Title: Fdx2 Ferredoxin-2, mitochondrial, Rattus norvegicus

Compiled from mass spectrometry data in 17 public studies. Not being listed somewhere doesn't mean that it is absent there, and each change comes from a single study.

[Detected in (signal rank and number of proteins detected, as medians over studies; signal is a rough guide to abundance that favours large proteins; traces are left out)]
frontal cortex | rank 1100 of 4800 (1 study)
liver | rank 2000 of 5900 (2 studies, 1000 to 2900)
kidney tubules | rank 2000 of 5900 (1 study)
glomerulus | rank 2200 of 6200 (1 study)
kidney | rank 2600 of 7300 (3 studies, 2200 to 3000)
heart | rank 2300 of 5500 (4 studies, 2200 to 4600)
hippocampus | rank 2800 of 8000 (3 studies, 2800 to 5000)
PC12 cells | rank 2100 of 3900 (1 study)
heart left ventricle | rank 2200 of 3900 (1 study)
bone marrow mesenchymal stromal cells | rank 3700 of 7300 (1 study)
neurointermediate lobe of pituitary | rank 4100 of 6800 (1 study)

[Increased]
angiotumoroid (tumor cells plus microvascular fragments) vs microvascular fragment spheroid [angiotumoroids of primary rat breast tumor cells co-cultured with adipose-derived microvascular fragments in low-attachment culture vs spheroids of rat adipose-derived microvascular fragments grown in low-attachment culture]: 1.6× (n=4)